KIFC1, Kinesin-like protein, Chlorocebus sabaeus [A0A0D9RB43]

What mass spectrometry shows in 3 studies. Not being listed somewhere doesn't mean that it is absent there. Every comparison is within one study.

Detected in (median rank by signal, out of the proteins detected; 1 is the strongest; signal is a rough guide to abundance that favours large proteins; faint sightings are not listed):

• COS-7 cells | no. 3300 of 7900 (1 study)
• Vero E6 cells (Chlorocebus sabaeus with Severe acute respiratory syndrome coronavirus 2) | no. 2900 of 5200 (2 studies, 2200 to 3600)
• Vero E6 cells | no. 3400 of 6100 (1 study)